Leucine carboxyl methyltransferase 1 (LCMT1), Macaca fascicularis

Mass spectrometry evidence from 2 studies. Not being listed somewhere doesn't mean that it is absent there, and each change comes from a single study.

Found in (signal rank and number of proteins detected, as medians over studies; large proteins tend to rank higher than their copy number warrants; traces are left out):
- spinal cord	#2500 of 5200 (1 study)
- cerebral cortex	#2500 of 5300 (1 study)

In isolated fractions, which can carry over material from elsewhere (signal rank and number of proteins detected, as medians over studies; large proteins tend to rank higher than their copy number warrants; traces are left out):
- cerebral cortex, synaptosomes	#1800 of 7900 (1 study)